Mus musculus Galc (Galactocerebrosidase) [P54818]

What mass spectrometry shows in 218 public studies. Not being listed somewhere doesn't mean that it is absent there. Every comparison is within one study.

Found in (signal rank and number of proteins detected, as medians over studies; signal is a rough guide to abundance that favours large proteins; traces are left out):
• glomeruli; no. 840 of 9700 (1 study)
• kidney glomerulus; no. 980 of 8800 (1 study)
• podocytes; no. 790 of 5500 (2 studies, 530 to 1000)
• urine; no. 280 of 610 (5 studies, 150 to 400)
• dorsal root ganglion; no. 1300 of 8800 (2 studies, 570 to 1900)
• nucleus pulposus; no. 1000 of 4300 (1 study)
• alveolar macrophages; no. 1100 of 4000 (1 study)
• bone marrow-derived macrophages; no. 1500 of 6200 (7 studies, 690 to 3300)
• granulosa cells; no. 1100 of 3200 (1 study)
• liver endothelial cells; no. 1300 of 4100 (1 study)
• kidney tubules; no. 1600 of 6100 (2 studies, 1400 to 1800)
• splenic red pulp macrophages; no. 1700 of 6400 (1 study)
• liver-recruited macrophages; no. 1500 of 4600 (1 study)
• reprogrammed hepatocytes; no. 1400 of 3800 (1 study)
• kidney (Mus musculus with Mouse kidney parvovirus); no. 1100 of 2100 (1 study)
• bone marrow neutrophils; no. 1500 of 4100 (2 studies, 1200 to 1800)
• nucleus accumbens; no. 1800 of 5400 (1 study)
• glomerulus; no. 1600 of 4200 (3 studies, 940 to 2300)
• sciatic nerve; no. 2000 of 6400 (5 studies, 960 to 2700)
• Hoxb8-derived neutrophils; no. 1600 of 3900 (1 study)
• saliva; no. 1300 of 2700 (1 study)
• forebrain excitatory neurons; no. 1800 of 4700 (1 study)
• macrophages; no. 1900 of 5500 (2 studies, 1400 to 2400)
• pancreatic islets; no. 2200 of 7200 (4 studies, 1700 to 3800)
• preosteoclasts; no. 2000 of 5600 (1 study)
• forebrain; no. 2400 of 7600 (1 study)
• kidney; no. 2100 of 5900 (17 studies, middle half 1800 to 2400)
• microglia; no. 2200 of 6000 (9 studies, middle half 2000 to 3200)
• cerebrospinal fluid; no. 1300 of 1900 (1 study)
• sperm; no. 1900 of 4200 (3 studies, 1600 to 2100)
• astrocytes; no. 2400 of 6800 (2 studies)
• tenocytes; no. 2300 of 6200 (1 study)
• iKras PDAC cells; no. 2100 of 5100 (1 study)
• gonadal white adipocytes; no. 2600 of 7600 (1 study)
• GT1-7 cells; no. 1900 of 3700 (1 study)
• MIN6 cells; no. 2800 of 8300 (1 study)
• liver sinusoidal endothelial cells; no. 2500 of 6500 (1 study)
• gonadal adipose tissue; no. 2500 of 6400 (1 study)
• Hoxb8-derived macrophages; no. 2300 of 5100 (2 studies, 1600 to 3000)
• inhibitory forebrain neurons; no. 2000 of 3800 (1 study)
• lung fibroblasts; no. 2800 of 7100 (1 study)
• stomach; no. 2900 of 7700 (3 studies, 2600 to 4800)
• synovial fluid cells; no. 1900 of 3100 (1 study)
• ovary; no. 3000 of 6900 (2 studies, 2600 to 3400)
• bone marrow; no. 3100 of 7600 (2 studies, 2400 to 3900)
• cultured microglia; no. 3100 of 7000 (1 study)
• brain endothelial cells; no. 2700 of 5500 (3 studies, 2300 to 3500)
• large intestine; no. 3200 of 7300 (1 study)
• lung neutrophils; no. 2400 of 4200 (1 study)
• B16 cells; no. 2800 of 5600 (1 study)
• lung; no. 3200 of 7000 (9 studies, middle half 3000 to 3700)
• submandibular gland; no. 2400 of 3900 (1 study)
• calvarial osteoblasts; no. 2700 of 4800 (1 study)
• B16-F10 cells; no. 3400 of 7400 (1 study)
• cortico-hippocampal neurons; no. 2500 of 4000 (1 study)
• cortical GFP-negative cells; no. 2500 of 3900 (2 studies, 2200 to 2800)
• BV-2 cells; no. 3400 of 7100 (2 studies, 2900 to 3900)
• cortex; no. 3300 of 6700 (1 study)
• neuroblastoma tumor; no. 3700 of 8200 (2 studies, 3100 to 4300)
• spinal cord macrophages; no. 3800 of 8400 (1 study)
• cerebellum; no. 3200 of 6000 (3 studies, 2600 to 3600)
• LM3 cells; no. 3200 of 5800 (1 study)
• RAW264.7 cells; no. 3100 of 5300 (3 studies, 580 to 3200)
• spinal cord stem cell cultures; no. 2900 of 4900 (1 study)
• cortical neurons; no. 3500 of 6900 (1 study)
• adipose tissue; no. 3500 of 6500 (1 study)
• visceral adipose tissue; no. 3500 of 6400 (2 studies, 2200 to 4700)
• peritoneal macrophages; no. 3600 of 6800 (1 study)
• mIMCD3 cells; no. 3200 of 5400 (1 study)
• epididymal white adipose tissue; no. 3600 of 6700 (2 studies, 2700 to 4500)
• spermatocytes; no. 3700 of 7000 (1 study)
• cortical astrocytes; no. 3600 of 6500 (1 study)
• spleen; no. 4100 of 8200 (6 studies, 2700 to 6300)
• neural stem cells; no. 3700 of 6500 (2 studies, 2800 to 4700)
• mini-oocytes; no. 3600 of 6000 (1 study)
• NIH-3T3 cells; no. 3700 of 6200 (2 studies, 3400 to 3900)
• immortalized bone marrow-derived macrophages; no. 3700 of 6300 (1 study)
• C2C12 cells; no. 3600 of 6100 (2 studies, 2600 to 4700)
• hippocampus; no. 3800 of 6700 (10 studies, middle half 2800 to 4300)
• heart; no. 3600 of 5900 (2 studies, 3100 to 4100)
• spermatogonia; no. 4000 of 7300 (1 study)
• IMG microglial cells; no. 4200 of 7700 (2 studies, 3400 to 4900)
• blood myeloid cells; no. 3700 of 6000 (1 study)
• brown adipose tissue; no. 3700 of 6000 (4 studies, 3300 to 4000)
• J774A.1 cells; no. 3800 of 5900 (1 study)
• hypothalamus; no. 4100 of 7100 (2 studies, 3800 to 4500)
• liver; no. 3900 of 6400 (21 studies, middle half 3400 to 4200)
• intestinal epithelial cells; no. 4200 of 7300 (1 study)
• thalamus; no. 4600 of 8800 (1 study)
• cardiac outflow tract; no. 3900 of 6200 (1 study)
• subcutaneous white adipose tissue; no. 3900 of 6100 (3 studies, 2500 to 5000)
• brain; no. 4300 of 7500 (12 studies, middle half 3800 to 4600)
• subcutaneous adipose tissue; no. 4700 of 8700 (1 study)
• N9 microglia; no. 4100 of 6300 (1 study)
• jejunum; no. 4500 of 7600 (2 studies, 2300 to 6600)
• muscle stem cells; no. 4200 of 6900 (1 study)
• embryonic fibroblasts; no. 4300 of 6900 (6 studies, 3400 to 4800)
• Th17 cells; no. 4000 of 6000 (1 study)
• femur; no. 4100 of 6200 (1 study)
• cerebral cortex; no. 4400 of 7000 (3 studies, 2900 to 4600)
• CD8+ T cells; no. 4600 of 7700 (2 studies, 4600 to 4700)
• testis; no. 4900 of 8400 (3 studies, 3400 to 6800)
• hematopoietic progenitor cells; no. 4500 of 6600 (1 study)
• hepatocytes; no. 4900 of 7600 (3 studies, 2000 to 5300)
• fibroblasts; no. 5000 of 7900 (1 study)
• bone marrow inflammatory monocytes; no. 4600 of 6700 (1 study)
• round spermatids; no. 4800 of 7000 (1 study)

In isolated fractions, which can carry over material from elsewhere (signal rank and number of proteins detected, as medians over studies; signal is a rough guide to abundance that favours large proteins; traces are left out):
• 8661 pancreatic cancer cells, culture medium; no. 220 of 2600 (1 study)
• GT1-7 cells, light organelle pellet; no. 430 of 3500 (1 study)
• 9091 pancreatic cancer cells, culture medium; no. 620 of 2700 (1 study)
• astrocytes, culture medium; no. 940 of 3400 (1 study)
• small intestinal epithelial cells, membranes; no. 1300 of 6400 (1 study)
• bone marrow, cytoplasm; no. 1700 of 7300 (1 study)
• small intestinal epithelial cells, cytosol; no. 1500 of 4900 (1 study)

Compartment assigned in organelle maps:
• lysosome; E14TG2a cells
• nucleus (UniProt gives lysosome); liver

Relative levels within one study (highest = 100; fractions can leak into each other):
• podocytes 100, mesangial cells 5, glomerular endothelial cells 2
• kidney 100, brain 56, liver 37
• kidney 100, liver 44, brain 36
• kidney 100, brain 62, subcutaneous white adipose tissue 61, bone marrow 60, down to lung 38
• dorsal root ganglion 100, dorsal spinal cord 51, sciatic nerve 25, paw skin 3
• fractions of 4T1 cells: motile vesicles 100, 2800 g pellet 83, blebbisomes 53, large extracellular vesicles 39, down to small extracellular vesicles 28

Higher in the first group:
• cytoplasmic fraction of bone marrow cells from INR leukemic mice co-cultured with bone marrow endothelial cells; Compound 27 Elovl1 inhibitor (5 days) vs vehicle: 1.7× (n=3)
• C2C12 mouse myoblast cells; Zbed6 knockout vs wild type: 1.9×
• mouse EPP2 pancreatic cancer cells with doxycycline-induced Cas9; Elp3 knockout vs control, both with 50 nM rapamycin: 1.6× (n=5)
• mouse EPP2 pancreatic cancer cells with doxycycline-induced Cas9; 50 nM rapamycin (40 h) vs DMSO in Ctu1 knockout cells: 2× (n=5)
• mouse EPP2 pancreatic cancer cells with doxycycline-induced Cas9; 50 nM rapamycin (40 h) vs DMSO in Elp3 knockout cells: 2× (n=5)
• mouse embryonic stem cell-derived gastruloids; 120 h vs 0 h: quantified only in 120 h (n=3)
• neutrophils differentiated from mouse Hoxb8 cells for 4 days vs mouse Hoxb8 cell-derived progenitors, before differentiation; day 4 neutrophils vs day 0 progenitors, control cells: 7.3× (n=3)
• inguinal white adipose tissue of adult male C57BL/6J mice; high-fat diet-induced obesity vs chow-fed control: 1.7× (n=5)
• kidney of adult mice; unilateral ureteral obstruction vs sham operation: 2× (n=5)
• Lin-negative leukemia stem cells sorted from spleens of leukemic mice; Slc6a6 (TauT) knockout vs wild type: 1.6× (n=5)
• lung tissue of mice; bleomycin-induced fibrosis at day 28 vs healthy day 0: 1.6× (n=4)
• cultured primary mouse mast cells; IL-4 vs untreated: 1.8× (n=4)
• cultured primary mouse mast cells; IgE and IL-4 vs untreated: 1.8× (n=4)
• cultured primary mouse mast cells; IL-4 and IL-33 vs untreated: 2× (n=4)
• cultured primary mouse mast cells; IgE, IL-4 and IL-33 vs untreated: 2.4× (n=4)
• pancreatic islets of female mice; beta-cell Vps41 knockout vs floxed control: 1.5× (n=3)

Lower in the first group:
• secreted proteins in concentrated culture supernatant of mouse 9091 pancreatic cancer cells; trametinib plus nintedanib (3 days) vs untreated: 2.8× (n=3)
• secreted proteins in concentrated culture supernatant of mouse 9091 pancreatic cancer cells; trametinib plus nintedanib (7 days) vs untreated: 2.6× (n=3)
• bone marrow-derived macrophages differentiated in vitro with M-CSF from C57BL/6J mice; LPS (10 ng/ml, 24 h) vs untreated: 1.5× (n=4)
• C2C12 mouse myotubes; T-cadherin siRNA vs control siRNA: 1.5× (n=4)
• EpCAM+ colonic epithelial cells sorted from distal colon of C57BL/6 mice; wild-type C. rodentium-attached cells (6 dpi) vs uninfected: 1.6× (n=3)
• EpCAM+ colonic epithelial cells sorted from distal colon of C57BL/6 mice; CRM12 C. rodentium-attached cells (6 dpi) vs uninfected: 1.4× (n=3)
• mouse embryonic stem cells (E14TG2a) differentiated towards epiblast-like cells; 48 h of epiblast-like cell induction vs untreated: 2.1× (n=4)
• Hoxb8-immortalized myeloid progenitors from C57BL/6 mice differentiated into macrophages in culture; CCDC134 knockout vs control sgRen: 2.6× (n=4)
• immortalized adult-derived mouse microglial (IMG) cells; LPS (24 h) vs untreated, in wild type cells: 1.6× (n=3)
• intestinal epithelial cells isolated from the colon of mice; wild-type Citrobacter rodentium infection vs uninfected: 1.4× (n=2)
• liver of C57BL/6J mice; 4 weeks vs 1 week of age: 1.5× (n=10)
• livers of adult female mice after 24 h fasting; hepatocyte Tsc1 knockout vs wild type: 1.5× (n=4)
• liver of mice; advanced NASH (fibrotic) vs normal: 6.5× (n=8)
• cytoplasmic fraction of livers from 3-month-old C57BL/6 mice; hepatocyte-specific Atg7 knockout vs control: 5.3×
• cytoplasmic fraction of livers from 3-month-old C57BL/6 mice; hepatocyte Atg7 knockout with p62 T352A vs control: 8.4×
• liver of mice; high-fat diet vs normal chow diet: 1.7× (n=8)
• mouse macrophages in culture; Neisseria OMVs (50 µg/mL, 24 h) vs PBS: 1.8× (n=3)
• extracellular vesicles from mouse macrophage cultures; Ba-EVs (periodontitis model) vs control EVs: 1.5× (n=3)
• purified monocytic myeloid-derived suppressor cells differentiated ex vivo from bone marrow of C57BL/6 mice vs ex vivo differentiated bone marrow-derived myeloid cells of C57BL/6 mice cultured in B16F0-MCSF conditioned medium; monocytic MDSC vs TAM: 15× (n=3)
• conditioned medium of cultured pancreatic cancer cells derived from KPCP mouse tumors; BB94 vs DMSO: 1.8× (n=3)

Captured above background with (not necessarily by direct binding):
• anti-HA pull-downs from immortalized mouse embryonic fibroblasts; LysoTag lysosome IP vs mock IP, wild-type VPS35: 33× (n=6)
• anti-HA pull-downs from immortalized mouse embryonic fibroblasts; LysoTag lysosome IP vs mock IP, VPS35 D620N: 58× (n=6)
• anti-HA pull-downs from homozygous VPS35 D620N knock-in mouse embryonic fibroblasts; LysoTag lysosome IP vs mock IP: 13× (n=6)
• lysosomal immunoprecipitates from doxycycline-inducible Cas9 mouse embryonic fibroblasts expressing TMEM192 tags; TMEM192-3xHA Lyso-IP vs TMEM192-2xFlag control IP: 3.6× (n=4)
• lysosome immunoprecipitates from liver of adult mice; LysoTag (L+) lysosome IP vs control (L-) IP: 48× (n=3)

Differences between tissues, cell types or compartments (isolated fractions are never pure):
• extracellular vesicles from mouse 4T1 breast cancer cells; MoVes vs small EVs: 4× higher (n=3)
• extracellular vesicles from mouse 4T1 breast cancer cells; MoVes vs large EVs: 2.2× higher (n=3)
• Mus musculus; isolated brain endothelial cells vs full brain tissue: 2.2× higher (n=4)
• Mus musculus; GFP-positive interneurons vs GFP-negative cells, both sham: 1.5× higher (n=6)
• Mus musculus; dorsal spinal cord vs dorsal root ganglia: 1.9× lower (n=6)
• Mus musculus; kidney vs brain: 1.8× higher (n=2)
• Mus musculus; kidney vs brain: 2.7× higher (n=2)
• Mus musculus nuclear extract; kidney vs liver, ZT4: 5.3× higher (n=3)
• Mus musculus nuclear extract; kidney vs liver, ZT7: 2.8× higher (n=3)
• Mus musculus; podocytes vs endothelial cells: 43× higher (n=5)